Cationic metabolites in Fusobacterium nucleatum co-cultured with Streptococcus gordonii and Veillonella parvula versus alone

Fusobacterium nucleatum ATCC 25586 was grown for 6 h in a defined medium in the lower chamber of a Transwell plate. The upper insert held a mixture of Streptococcus gordonii and Veillonella parvula, or medium only. A membrane separates the species while letting metabolites pass, so only F. nucleatum cells were harvested. Cationic metabolites were profiled by capillary electrophoresis time-of-flight mass spectrometry.

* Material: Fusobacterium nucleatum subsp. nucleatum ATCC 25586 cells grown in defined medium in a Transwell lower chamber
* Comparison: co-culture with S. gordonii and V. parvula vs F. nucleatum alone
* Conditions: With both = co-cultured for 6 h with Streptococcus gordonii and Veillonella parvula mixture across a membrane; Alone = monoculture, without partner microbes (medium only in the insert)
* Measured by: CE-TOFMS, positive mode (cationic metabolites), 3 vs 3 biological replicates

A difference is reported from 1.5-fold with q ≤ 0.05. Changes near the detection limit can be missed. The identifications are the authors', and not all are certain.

Of 37 compounds tested, 3 were higher and none lower in “With both” than in “Alone”.

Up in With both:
* Glutamic acid: 2.2×, 3/3 agree
* Alanine: 2.1×, 3/3 agree
* Lysine: 1.6×, 3/3 agree

The higher metabolites are all amino acids: glutamate, alanine and lysine. This points to greater amino acid supply from the partner species. F. nucleatum ferments glutamate to butyrate, and it can decarboxylate lysine to cadaverine.